Danio rerio skic8 – Superkiller complex protein 8

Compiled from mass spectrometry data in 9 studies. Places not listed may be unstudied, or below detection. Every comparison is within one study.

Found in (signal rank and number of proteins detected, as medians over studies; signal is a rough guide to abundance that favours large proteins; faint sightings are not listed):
larval trunk  #470 of 5700 (1 study)
endothelial cells  #720 of 2000 (1 study)
retina  #790 of 1300 (1 study)
sperm  #1800 of 4700 (1 study)
larva  #2200 of 6000 (1 study)
PAC2 cells  #2400 of 6400 (1 study)
embryo  #2400 of 5700 (2 studies, 1800 to 3000)
liver  #2500 of 5200 (1 study)